== H15 domain-containing protein (HIST1H111R), Gallus gallus ==

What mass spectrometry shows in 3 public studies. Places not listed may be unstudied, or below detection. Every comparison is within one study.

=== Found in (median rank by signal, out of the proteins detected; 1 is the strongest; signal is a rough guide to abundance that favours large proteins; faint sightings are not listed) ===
bursa of Fabricius (Gallus gallus with Reticuloendotheliosis virus); rank 74 of 5600 (1 study)
skeletal muscle; rank 190 of 1000 (1 study)
liver; rank 390 of 1200 (1 study)
chondrogenic micromass culture; rank 860 of 5900 (1 study)

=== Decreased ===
day 15 vs day 1 of chondrogenic culture [chondrogenic micromass cultures from chicken embryonic limb bud chondroprogenitor cells]: 5.7x (n=3)
day 6 vs day 1 of chondrogenic culture [chondrogenic micromass cultures from chicken embryonic limb bud chondroprogenitor cells]: 3.6x (n=3)